Title: Xpo6 (Exportin 6) in Rattus norvegicus [G3V858]

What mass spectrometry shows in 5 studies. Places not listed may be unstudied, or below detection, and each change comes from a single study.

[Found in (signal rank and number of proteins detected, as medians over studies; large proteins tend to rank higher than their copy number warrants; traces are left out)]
• spermatids: rank 1400 of 4200 (1 study)
• spermatocytes: rank 1600 of 4300 (1 study)
• heart primordium: rank 2900 of 7200 (1 study)
• Sertoli cells: rank 2900 of 4400 (1 study)
• neurointermediate lobe of pituitary: rank 3900 of 6800 (1 study)
• INS-1E cells: rank 4900 of 10000 (1 study)
• testis: rank 3700 of 5600 (1 study)
• primitive heart tube: rank 4600 of 7100 (1 study)

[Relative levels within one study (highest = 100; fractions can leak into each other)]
• fractions of INS-1E cells: cytoplasm 100, whole 43, nucleus 7, membranes 7

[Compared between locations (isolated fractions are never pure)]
• cytoplasm vs total lysate, in Rattus norvegicus INS-1E cells: 1.7-fold higher (n=3)
• membrane fraction vs total lysate, in Rattus norvegicus INS-1E cells: 7-fold lower (n=3)
• nucleus vs total lysate, in Rattus norvegicus INS-1E cells: 6.1-fold lower (n=3)